**PG 38:8**

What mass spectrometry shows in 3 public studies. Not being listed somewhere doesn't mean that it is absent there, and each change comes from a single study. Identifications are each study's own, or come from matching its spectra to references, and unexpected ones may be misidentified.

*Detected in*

- BT-549 cells (Homo sapiens): 1 study
- brain organoids (Homo sapiens): 1 study
- liver (Mus musculus): 1 study

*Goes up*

- human BT-549 breast cancer cells | eleostearic acid (25 µM, 8 h) vs vehicle, both with non-targeting siRNA | 27× (n=3)
- human BT-549 breast cancer cells | eleostearic acid (25 µM, 8 h) vs vehicle, both with ACSL1 siRNA | 24× (n=3)